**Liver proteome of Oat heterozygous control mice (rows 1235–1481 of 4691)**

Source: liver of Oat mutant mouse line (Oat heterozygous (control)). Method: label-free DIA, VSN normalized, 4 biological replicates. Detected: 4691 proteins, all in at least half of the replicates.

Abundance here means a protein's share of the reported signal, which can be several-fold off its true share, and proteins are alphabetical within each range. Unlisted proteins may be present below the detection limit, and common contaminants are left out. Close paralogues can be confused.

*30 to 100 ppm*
{"gene": "Abca6", "protein_id": "Q8K441", "description": "ATP-binding cassette sub-family A member 6"}
{"gene": "Abcb4", "protein_id": "P21440", "description": "Phosphatidylcholine translocator ABCB4"}
{"gene": "Abcc2", "protein_id": "Q8VI47", "description": "ATP-binding cassette sub-family C member 2"}
{"gene": "Abcf1", "protein_id": "Q6P542", "description": "ATP-binding cassette sub-family F member 1"}
{"gene": "Abhd2", "protein_id": "Q9QXM0", "description": "Monoacylglycerol lipase ABHD2"}
{"gene": "Acnat1", "protein_id": "A2AKK5", "description": "Acyl-coenzyme A amino acid N-acyltransferase 1"}
{"gene": "Acot13", "protein_id": "Q9CQR4", "description": "Acyl-coenzyme A thioesterase 13"}
{"gene": "Acp5", "protein_id": "Q05117", "description": "Tartrate-resistant acid phosphatase type 5"}
{"gene": "Acss3", "protein_id": "Q14DH7", "description": "Acyl-CoA synthetase short-chain family member 3, mitochondrial"}
{"gene": "Adprs", "protein_id": "Q8CG72", "description": "ADP-ribosylhydrolase ARH3"}
{"gene": "Afg3l2", "protein_id": "Q8JZQ2", "description": "Mitochondrial inner membrane m-AAA protease component AFG3L2"}
{"gene": "Akr1c18", "protein_id": "Q8K023", "description": "Aldo-keto reductase family 1 member C18"}
{"gene": "Akr1c19", "protein_id": "G3X9Y6", "description": "Aldo-keto reductase family 1, member C19"}
{"gene": "Akr1e2", "protein_id": "Q9DCT1", "description": "1,5-anhydro-D-fructose reductase"}
{"gene": "Alyref", "protein_id": "O08583", "description": "THO complex subunit 4"}
{"gene": "Anp32b", "protein_id": "Q9EST5", "description": "Acidic leucine-rich nuclear phosphoprotein 32 family member B"}
{"gene": "Apoc1", "protein_id": "P34928", "description": "Apolipoprotein C-I"}
{"gene": "Apoo", "protein_id": "Q9DCZ4", "description": "MICOS complex subunit Mic26"}
{"gene": "Arf4", "protein_id": "P61750", "description": "ADP-ribosylation factor 4"}
{"gene": "Arl1", "protein_id": "P61211", "description": "ADP-ribosylation factor-like protein 1"}
{"gene": "Arpc5l", "protein_id": "Q9D898", "description": "Actin-related protein 2/3 complex subunit 5-like protein"}
{"gene": "Atox1", "protein_id": "O08997", "description": "Copper transport protein ATOX1"}
{"gene": "Atp5mk", "protein_id": "Q78IK2", "description": "ATP synthase F(0) complex subunit k, mitochondrial"}
{"gene": "Atp6v0d1", "protein_id": "P51863", "description": "V-type proton ATPase subunit d 1"}
{"gene": "Atp6v1e1", "protein_id": "P50518", "description": "V-type proton ATPase subunit E 1"}
{"gene": "Auh", "protein_id": "Q9JLZ3", "description": "Methylglutaconyl-CoA hydratase, mitochondrial"}
{"gene": "Bcap31", "protein_id": "Q61335", "description": "B-cell receptor-associated protein 31"}
{"gene": "Bche", "protein_id": "Q03311", "description": "Cholinesterase"}
{"gene": "Bhmt2", "protein_id": "Q91WS4", "description": "S-methylmethionine--homocysteine S-methyltransferase BHMT2"}
{"gene": "Bpnt1", "protein_id": "Q9Z0S1", "description": "3'(2'),5'-bisphosphate nucleotidase 1"}
{"gene": "Btf3l4", "protein_id": "Q9CQH7", "description": "Transcription factor BTF3 homolog 4"}
{"gene": "Capn2", "protein_id": "O08529", "description": "Calpain-2 catalytic subunit"}
{"gene": "Capns1", "protein_id": "O88456", "description": "Calpain small subunit 1"}
{"gene": "Carhsp1", "protein_id": "Q9CR86", "description": "Calcium-regulated heat stable protein 1"}
{"gene": "Cbx3", "protein_id": "P23198", "description": "Chromobox protein homolog 3"}
{"gene": "Ccdc47", "protein_id": "Q9D024", "description": "PAT complex subunit CCDC47"}
{"gene": "Cdc37", "protein_id": "Q61081", "description": "Hsp90 co-chaperone Cdc37"}
{"gene": "Cdc42bpb", "protein_id": "Q7TT50", "description": "Serine/threonine-protein kinase MRCK beta"}
{"gene": "Cdipt", "protein_id": "Q8VDP6", "description": "CDP-diacylglycerol--inositol 3-phosphatidyltransferase"}
{"gene": "Ces1f", "protein_id": "Q91WU0", "description": "Carboxylesterase 1F"}
{"gene": "Ces2g", "protein_id": "E9PV38", "description": "Carboxylic ester hydrolase"}
{"gene": "Chd4", "protein_id": "Q6PDQ2", "description": "Chromodomain-helicase-DNA-binding protein 4"}
{"gene": "Clpp", "protein_id": "O88696", "description": "ATP-dependent Clp protease proteolytic subunit, mitochondrial"}
{"gene": "Coro1a", "protein_id": "O89053", "description": "Coronin-1A"}
{"gene": "Coro1b", "protein_id": "Q9WUM3", "description": "Coronin-1B"}
{"gene": "Cox7a2", "protein_id": "P48771", "description": "Cytochrome c oxidase subunit 7A2, mitochondrial"}
{"gene": "Cpne3", "protein_id": "Q8BT60", "description": "Copine-3"}
{"gene": "Crat", "protein_id": "P47934", "description": "Carnitine O-acetyltransferase"}
{"gene": "Cryzl2", "protein_id": "Q3UNZ8", "description": "Quinone oxidoreductase-like protein 2"}
{"gene": "Csde1", "protein_id": "Q91W50", "description": "Cold shock domain-containing protein E1"}
{"gene": "Csnk2a1", "protein_id": "Q60737", "description": "Casein kinase II subunit alpha"}
{"gene": "Ctps2", "protein_id": "P70303", "description": "CTP synthase 2"}
{"gene": "Ctsh", "protein_id": "P49935", "description": "Pro-cathepsin H"}
{"gene": "Ctsz", "protein_id": "Q9WUU7", "description": "Cathepsin Z"}
{"gene": "Cul1", "protein_id": "Q9WTX6", "description": "Cullin-1"}
{"gene": "Cul3", "protein_id": "Q9JLV5", "description": "Cullin-3"}
{"gene": "Cyp27a1", "protein_id": "Q9DBG1", "description": "Sterol 26-hydroxylase, mitochondrial"}
{"gene": "Cyp2c55", "protein_id": "Q9D816", "description": "Cytochrome P450 2C55"}
{"gene": "Cyp3a25", "protein_id": "O09158", "description": "Cytochrome P450 3A25"}
{"gene": "Cyp3a44", "protein_id": "Q9EQW4", "description": "Cytochrome P450, CYP3A"}
{"gene": "Cyp51a1", "protein_id": "Q8K0C4", "description": "Lanosterol 14-alpha demethylase"}
{"gene": "Cyrib", "protein_id": "Q921M7", "description": "CYFIP-related Rac1 interactor B"}
{"gene": "Dcps", "protein_id": "Q9DAR7", "description": "m7GpppX diphosphatase"}
{"gene": "Dctn2", "protein_id": "Q99KJ8", "description": "Dynactin subunit 2"}
{"gene": "Ddx6", "protein_id": "P54823", "description": "Probable ATP-dependent RNA helicase DDX6"}
{"gene": "Dennd4c", "protein_id": "A6H8H2", "description": "DENN domain-containing protein 4C"}
{"gene": "Dera", "protein_id": "Q91YP3", "description": "Deoxyribose-phosphate aldolase"}
{"gene": "Derl1", "protein_id": "Q99J56", "description": "Derlin-1"}
{"gene": "Dnaja1", "protein_id": "P63037", "description": "DnaJ homolog subfamily A member 1"}
{"gene": "Dnm2", "protein_id": "P39054", "description": "Dynamin-2"}
{"gene": "Eef1a2", "protein_id": "P62631", "description": "Elongation factor 1-alpha 2"}
{"gene": "Eftud2", "protein_id": "O08810", "description": "116 kDa U5 small nuclear ribonucleoprotein component"}
{"gene": "Eif3h", "protein_id": "Q91WK2", "description": "Eukaryotic translation initiation factor 3 subunit H"}
{"gene": "Eif4b", "protein_id": "Q8BGD9", "description": "Eukaryotic translation initiation factor 4B"}
{"gene": "Eif5b", "protein_id": "Q05D44", "description": "Eukaryotic translation initiation factor 5B"}
{"gene": "Eif6", "protein_id": "O55135", "description": "Eukaryotic translation initiation factor 6"}
{"gene": "Elovl2", "protein_id": "Q9JLJ4", "description": "Very long chain fatty acid elongase 2"}
{"gene": "Emc2", "protein_id": "Q9CRD2", "description": "ER membrane protein complex subunit 2"}
{"gene": "Eml2", "protein_id": "Q7TNG5", "description": "Echinoderm microtubule-associated protein-like 2"}
{"gene": "Enpep", "protein_id": "P16406", "description": "Glutamyl aminopeptidase"}
{"gene": "Entpd5", "protein_id": "Q9WUZ9", "description": "Ectonucleoside triphosphate diphosphohydrolase 5"}
{"gene": "Epb41l2", "protein_id": "O70318", "description": "Band 4.1-like protein 2"}
{"gene": "Eps15", "protein_id": "P42567", "description": "Epidermal growth factor receptor substrate 15"}
{"gene": "Erlin2", "protein_id": "Q8BFZ9", "description": "Erlin-2"}
{"gene": "Etnppl", "protein_id": "Q8BWU8", "description": "Ethanolamine-phosphate phospho-lyase"}
{"gene": "Fahd2a", "protein_id": "Q3TC72", "description": "Oxaloacetate tautomerase Fahd2a, mitochondrial"}
{"gene": "Fam83h", "protein_id": "Q148V8", "description": "Protein FAM83H"}
{"gene": "Farsa", "protein_id": "Q8C0C7", "description": "Phenylalanine--tRNA ligase alpha subunit"}
{"gene": "Fdxr", "protein_id": "Q61578", "description": "NADPH:adrenodoxin oxidoreductase, mitochondrial"}
{"gene": "Fermt3", "protein_id": "Q8K1B8", "description": "Fermitin family homolog 3"}
{"gene": "Fkbp11", "protein_id": "Q9D1M7", "description": "Peptidyl-prolyl cis-trans isomerase FKBP11"}
{"gene": "Fkbp8", "protein_id": "O35465", "description": "Peptidyl-prolyl cis-trans isomerase FKBP8"}
{"gene": "Fus", "protein_id": "P56959", "description": "RNA-binding protein FUS"}
{"gene": "Gaa", "protein_id": "P70699", "description": "Lysosomal alpha-glucosidase"}
{"gene": "Gart", "protein_id": "Q64737", "description": "Trifunctional purine biosynthetic protein adenosine-3"}
{"gene": "Gbf1", "protein_id": "Q6DFZ1", "description": "Golgi-specific brefeldin A-resistance guanine nucleotide exchange factor 1"}
{"gene": "Gfpt1", "protein_id": "P47856", "description": "Glutamine--fructose-6-phosphate aminotransferase [isomerizing] 1"}
{"gene": "Gimap4", "protein_id": "Q99JY3", "description": "GTPase IMAP family member 4"}
{"gene": "Gk2", "protein_id": "Q9WU65", "description": "Glycerol kinase 2"}
{"gene": "Glrx5", "protein_id": "Q80Y14", "description": "Glutaredoxin-related protein 5, mitochondrial"}
{"gene": "Gmfb", "protein_id": "Q9CQI3", "description": "Glia maturation factor beta"}
{"gene": "Gna13", "protein_id": "P27601", "description": "Guanine nucleotide-binding protein subunit alpha-13"}
{"gene": "Gnas", "protein_id": "Q6R0H7", "description": "Guanine nucleotide-binding protein G(s) subunit alpha isoforms XLas"}
{"gene": "Gphn", "protein_id": "Q8BUV3", "description": "Gephyrin"}
{"gene": "Gpx4", "protein_id": "O70325", "description": "Phospholipid hydroperoxide glutathione peroxidase GPX4"}
{"gene": "Gsr", "protein_id": "P47791", "description": "Glutathione reductase, mitochondrial"}
{"gene": "Gstm2", "protein_id": "P15626", "description": "Glutathione S-transferase Mu 2"}
{"gene": "Hdgf", "protein_id": "P51859", "description": "Hepatoma-derived growth factor"}
{"gene": "Helz2", "protein_id": "E9QAM5", "description": "3'-5' exoribonuclease HELZ2"}
{"gene": "Hexa", "protein_id": "P29416", "description": "Beta-hexosaminidase subunit alpha"}
{"gene": "Hnrnpdl", "protein_id": "Q9Z130", "description": "Heterogeneous nuclear ribonucleoprotein D-like"}
{"gene": "Hnrnpr", "protein_id": "Q8VHM5", "description": "Heterogeneous nuclear ribonucleoprotein R"}
{"gene": "Hp1bp3", "protein_id": "Q3TEA8", "description": "Heterochromatin protein 1-binding protein 3"}
{"gene": "Iah1", "protein_id": "Q9DB29", "description": "Isoamyl acetate-hydrolyzing esterase 1 homolog"}
{"gene": "Idi1", "protein_id": "P58044", "description": "Isopentenyl-diphosphate Delta-isomerase 1"}
{"gene": "Igtp", "protein_id": "Q9DCE9", "description": "Immunity-related GTPase family M protein 3"}
{"gene": "Ilf2", "protein_id": "Q9CXY6", "description": "Interleukin enhancer-binding factor 2"}
{"gene": "Ilf3", "protein_id": "Q9Z1X4", "description": "Interleukin enhancer-binding factor 3"}
{"gene": "Jup", "protein_id": "Q02257", "description": "Junction plakoglobin"}
{"gene": "Krt20", "protein_id": "Q9D312", "description": "Keratin, type I cytoskeletal 20"}
{"gene": "Lactb", "protein_id": "Q9EP89", "description": "Serine beta-lactamase-like protein LACTB, mitochondrial"}
{"gene": "Lactb2", "protein_id": "Q99KR3", "description": "Endoribonuclease LACTB2"}
{"gene": "Lamc1", "protein_id": "P02468", "description": "Laminin subunit gamma-1"}
{"gene": "Larp1", "protein_id": "Q6ZQ58", "description": "La-related protein 1"}
{"gene": "Lmnb2", "protein_id": "P21619", "description": "Lamin-B2"}
{"gene": "Lpcat3", "protein_id": "Q91V01", "description": "Lysophospholipid acyltransferase 5"}
{"gene": "Lyplal1", "protein_id": "Q3UFF7", "description": "Lysophospholipase-like protein 1"}
{"gene": "M6pr", "protein_id": "P24668", "description": "Cation-dependent mannose-6-phosphate receptor"}
{"gene": "Man2b2", "protein_id": "O54782", "description": "Epididymis-specific alpha-mannosidase"}
{"gene": "Mat2a", "protein_id": "Q3THS6", "description": "S-adenosylmethionine synthase isoform type-2"}
{"gene": "Mcm2", "protein_id": "P97310", "description": "DNA replication licensing factor MCM2"}
{"gene": "Mcm7", "protein_id": "Q61881", "description": "DNA replication licensing factor MCM7"}
{"gene": "Mgll", "protein_id": "O35678", "description": "Monoglyceride lipase"}
{"gene": "Mia3", "protein_id": "Q8BI84", "description": "Transport and Golgi organization protein 1 homolog"}
{"gene": "Mif", "protein_id": "P34884", "description": "Macrophage migration inhibitory factor"}
{"gene": "Mrps22", "protein_id": "Q9CXW2", "description": "Small ribosomal subunit protein mS22"}
{"gene": "Mrps34", "protein_id": "Q9JIK9", "description": "Small ribosomal subunit protein mS34"}
{"gene": "Mtap", "protein_id": "Q9CQ65", "description": "S-methyl-5'-thioadenosine phosphorylase"}
{"gene": "Mthfd1l", "protein_id": "Q3V3R1", "description": "Monofunctional C1-tetrahydrofolate synthase, mitochondrial"}
{"gene": "Mtnd1", "protein_id": "P03888", "description": "NADH-ubiquinone oxidoreductase chain 1"}
{"gene": "Mtpn", "protein_id": "P62774", "description": "Myotrophin"}
{"gene": "Mtrex", "protein_id": "Q9CZU3", "description": "Exosome RNA helicase MTR4"}
{"gene": "Myo1b", "protein_id": "P46735", "description": "Unconventional myosin-Ib"}
{"gene": "Naa15", "protein_id": "Q80UM3", "description": "N-alpha-acetyltransferase 15, NatA auxiliary subunit"}
{"gene": "Nap1l4", "protein_id": "Q78ZA7", "description": "Nucleosome assembly protein 1-like 4"}
{"gene": "Ncstn", "protein_id": "P57716", "description": "Nicastrin"}
{"gene": "Ndufb11", "protein_id": "O09111", "description": "NADH dehydrogenase [ubiquinone] 1 beta subcomplex subunit 11, mitochondrial"}
{"gene": "Ndufc2", "protein_id": "Q9CQ54", "description": "NADH dehydrogenase [ubiquinone] 1 subunit C2"}
{"gene": "Ndufs8", "protein_id": "Q8K3J1", "description": "NADH dehydrogenase [ubiquinone] iron-sulfur protein 8, mitochondrial"}
{"gene": "Ndufv2", "protein_id": "Q9D6J6", "description": "NADH dehydrogenase [ubiquinone] flavoprotein 2, mitochondrial"}
{"gene": "Nop58", "protein_id": "Q6DFW4", "description": "Nucleolar protein 58"}
{"gene": "Npepl1", "protein_id": "Q6NSR8", "description": "Probable aminopeptidase NPEPL1"}
{"gene": "Npepps", "protein_id": "Q11011", "description": "Puromycin-sensitive aminopeptidase"}
{"gene": "Npm1", "protein_id": "Q61937", "description": "Nucleophosmin"}
{"gene": "Nudt16", "protein_id": "Q6P3D0", "description": "U8 snoRNA-decapping enzyme"}
{"gene": "Nudt5", "protein_id": "Q9JKX6", "description": "ADP-sugar pyrophosphatase"}
{"gene": "Nup133", "protein_id": "Q8R0G9", "description": "Nuclear pore complex protein Nup133"}
{"gene": "Ola1", "protein_id": "Q9CZ30", "description": "Obg-like ATPase 1"}
{"gene": "Oxsr1", "protein_id": "Q6P9R2", "description": "Serine/threonine-protein kinase OSR1"}
{"gene": "Parp9", "protein_id": "Q8CAS9", "description": "Protein mono-ADP-ribosyltransferase PARP9"}
{"gene": "Pctp", "protein_id": "P53808", "description": "Phosphatidylcholine transfer protein"}
{"gene": "Pcyt1a", "protein_id": "P49586", "description": "Choline-phosphate cytidylyltransferase A"}
{"gene": "Pdcd6", "protein_id": "P12815", "description": "Programmed cell death protein 6"}
{"gene": "Pdlim5", "protein_id": "Q8CI51", "description": "PDZ and LIM domain protein 5"}
{"gene": "Pepd", "protein_id": "Q11136", "description": "Xaa-Pro dipeptidase"}
{"gene": "Pgm2", "protein_id": "Q7TSV4", "description": "Phosphopentomutase"}
{"gene": "Pgp", "protein_id": "Q8CHP8", "description": "Glycerol-3-phosphate phosphatase"}
{"gene": "Pgrmc2", "protein_id": "Q80UU9", "description": "Membrane-associated progesterone receptor component 2"}
{"gene": "Pitrm1", "protein_id": "Q8K411", "description": "Presequence protease, mitochondrial"}
{"gene": "Plin3", "protein_id": "Q9DBG5", "description": "Perilipin-3"}
{"gene": "Pls1", "protein_id": "Q3V0K9", "description": "Plastin-1"}
{"gene": "Pmpcb", "protein_id": "Q9CXT8", "description": "Mitochondrial-processing peptidase subunit beta"}
{"gene": "Ppm1a", "protein_id": "P49443", "description": "Protein phosphatase 1A"}
{"gene": "Prkar1a", "protein_id": "Q9DBC7", "description": "cAMP-dependent protein kinase type I-alpha regulatory subunit"}
{"gene": "Prpf19", "protein_id": "Q99KP6", "description": "Pre-mRNA-processing factor 19"}
{"gene": "Psat1", "protein_id": "Q99K85", "description": "Phosphoserine aminotransferase"}
{"gene": "Psmb7", "protein_id": "P70195", "description": "Proteasome subunit beta type-7"}
{"gene": "Psmd8", "protein_id": "Q9CX56", "description": "26S proteasome non-ATPase regulatory subunit 8"}
{"gene": "Ptcd3", "protein_id": "Q14C51", "description": "Small ribosomal subunit protein mS39"}
{"gene": "Ptges2", "protein_id": "Q8BWM0", "description": "Prostaglandin E synthase 2"}
{"gene": "Ptpn6", "protein_id": "P29351", "description": "Tyrosine-protein phosphatase non-receptor type 6"}
{"gene": "Ptrh2", "protein_id": "Q8R2Y8", "description": "Peptidyl-tRNA hydrolase 2, mitochondrial"}
{"gene": "Q8WUR0", "protein_id": "Q8WUR0", "description": "Protein C19orf12 homolog"}
{"gene": "QNG1", "protein_id": "G3X8U3", "description": "Queuosine 5'-phosphate N-glycosylase/hydrolase"}
{"gene": "Rab10", "protein_id": "P61027", "description": "Ras-related protein Rab-10"}
{"gene": "Rab21", "protein_id": "P35282", "description": "Ras-related protein Rab-21"}
{"gene": "Rab5c", "protein_id": "P35278", "description": "Ras-related protein Rab-5C"}
{"gene": "Rac1", "protein_id": "P63001", "description": "Ras-related C3 botulinum toxin substrate 1"}
{"gene": "Ranbp2", "protein_id": "Q9ERU9", "description": "E3 SUMO-protein ligase RanBP2"}
{"gene": "Rangap1", "protein_id": "P46061", "description": "Ran GTPase-activating protein 1"}
{"gene": "Rbm8a", "protein_id": "Q9CWZ3", "description": "RNA-binding protein 8A"}
{"gene": "Rbp4", "protein_id": "Q00724", "description": "Retinol-binding protein 4"}
{"gene": "Rdh16f2", "protein_id": "Q8K3M1", "description": "Cis-retinol/3alpha hydroxysterol short-chain dehydrogenase-like protein"}
{"gene": "Rer1", "protein_id": "Q9CQU3", "description": "Protein RER1"}
{"gene": "Retsat", "protein_id": "Q64FW2", "description": "All-trans-retinol 13,14-reductase"}
{"gene": "Rhot1", "protein_id": "Q8BG51", "description": "Mitochondrial Rho GTPase 1"}
{"gene": "Rnf213", "protein_id": "E9Q555", "description": "E3 ubiquitin-protein ligase RNF213"}
{"gene": "Rnps1", "protein_id": "Q99M28", "description": "RNA-binding protein with serine-rich domain 1"}
{"gene": "Rps15", "protein_id": "P62843", "description": "Small ribosomal subunit protein uS19"}
{"gene": "Rps27l", "protein_id": "Q6ZWY3", "description": "Small ribosomal subunit protein eS27-like"}
{"gene": "Rtn3", "protein_id": "Q9ES97", "description": "Reticulon-3"}
{"gene": "Rtn4", "protein_id": "Q99P72", "description": "Reticulon-4"}
{"gene": "Ruvbl1", "protein_id": "P60122", "description": "RuvB-like 1"}
{"gene": "Sars1", "protein_id": "P26638", "description": "Serine--tRNA ligase, cytoplasmic"}
{"gene": "Scarb1", "protein_id": "Q61009", "description": "Scavenger receptor class B member 1"}
{"gene": "Scarb2", "protein_id": "O35114", "description": "Lysosome membrane protein 2"}
{"gene": "Sds", "protein_id": "Q8VBT2", "description": "L-serine dehydratase/L-threonine deaminase"}
{"gene": "Serpina1b", "protein_id": "P22599", "description": "Alpha-1-antitrypsin 1-2"}
{"gene": "Sf3b2", "protein_id": "Q3UJB0", "description": "Splicing factor 3B subunit 2"}
{"gene": "Sfxn3", "protein_id": "Q91V61", "description": "Sideroflexin-3"}
{"gene": "Shpk", "protein_id": "Q9D5J6", "description": "Sedoheptulokinase"}
{"gene": "Slco1b2", "protein_id": "Q9JJL3", "description": "Solute carrier organic anion transporter family member 1B2"}
{"gene": "Smc3", "protein_id": "Q9CW03", "description": "Structural maintenance of chromosomes protein 3"}
{"gene": "Snrpd1", "protein_id": "P62315", "description": "Small nuclear ribonucleoprotein Sm D1"}
{"gene": "Spcs3", "protein_id": "Q6ZWQ7", "description": "Signal peptidase complex subunit 3"}
{"gene": "Srsf5", "protein_id": "O35326", "description": "Serine/arginine-rich splicing factor 5"}
{"gene": "Stab2", "protein_id": "Q8R4U0", "description": "Stabilin-2"}
{"gene": "Stom", "protein_id": "P54116", "description": "Stomatin"}
{"gene": "Stx6", "protein_id": "Q9JKK1", "description": "Syntaxin-6"}
{"gene": "Sub1", "protein_id": "P11031", "description": "Activated RNA polymerase II transcriptional coactivator p15"}
{"gene": "Sumo2", "protein_id": "P61957", "description": "Small ubiquitin-related modifier 2"}
{"gene": "Tbrg4", "protein_id": "Q91YM4", "description": "FAST kinase domain-containing protein 4"}
{"gene": "Tdo2", "protein_id": "P48776", "description": "Tryptophan 2,3-dioxygenase"}
{"gene": "Tfam", "protein_id": "P40630", "description": "Transcription factor A, mitochondrial"}
{"gene": "Tjp1", "protein_id": "P39447", "description": "Tight junction protein 1"}
{"gene": "Tm9sf2", "protein_id": "P58021", "description": "Transmembrane 9 superfamily member 2"}
{"gene": "Tmem33", "protein_id": "Q9CR67", "description": "Transmembrane protein 33"}
{"gene": "Tmlhe", "protein_id": "Q91ZE0", "description": "Trimethyllysine dioxygenase, mitochondrial"}
{"gene": "Tnks1bp1", "protein_id": "P58871", "description": "182 kDa tankyrase-1-binding protein"}
{"gene": "Tomm22", "protein_id": "Q9CPQ3", "description": "Mitochondrial import receptor subunit TOM22 homolog"}
{"gene": "Tpr", "protein_id": "F6ZDS4", "description": "Nucleoprotein TPR"}
{"gene": "Tra2b", "protein_id": "P62996", "description": "Transformer-2 protein homolog beta"}
{"gene": "Trim25", "protein_id": "Q61510", "description": "E3 ubiquitin/ISG15 ligase TRIM25"}
{"gene": "Ttll12", "protein_id": "Q3UDE2", "description": "Tubulin--tyrosine ligase-like protein 12"}
{"gene": "Tubb3", "protein_id": "Q9ERD7", "description": "Tubulin beta-3 chain"}
{"gene": "Tubb6", "protein_id": "Q922F4", "description": "Tubulin beta-6 chain"}
{"gene": "Twf1", "protein_id": "Q91YR1", "description": "Twinfilin-1"}
{"gene": "Txndc17", "protein_id": "Q9CQM5", "description": "Thioredoxin domain-containing protein 17"}
{"gene": "Txnrd2", "protein_id": "Q9JLT4", "description": "Thioredoxin reductase 2, mitochondrial"}
{"gene": "Ubap2l", "protein_id": "Q80X50", "description": "Ubiquitin-associated protein 2-like"}
{"gene": "Uchl5", "protein_id": "Q9WUP7", "description": "Ubiquitin carboxyl-terminal hydrolase isozyme L5"}
{"gene": "Ufl1", "protein_id": "Q8CCJ3", "description": "E3 UFM1-protein ligase 1"}
{"gene": "Ugdh", "protein_id": "O70475", "description": "UDP-glucose 6-dehydrogenase"}
{"gene": "Vps25", "protein_id": "Q9CQ80", "description": "Vacuolar protein-sorting-associated protein 25"}
{"gene": "Wars1", "protein_id": "P32921", "description": "Tryptophan--tRNA ligase, cytoplasmic"}
{"gene": "Wasf2", "protein_id": "Q8BH43", "description": "Actin-binding protein WASF2"}
{"gene": "Xpnpep1", "protein_id": "Q6P1B1", "description": "Xaa-Pro aminopeptidase 1"}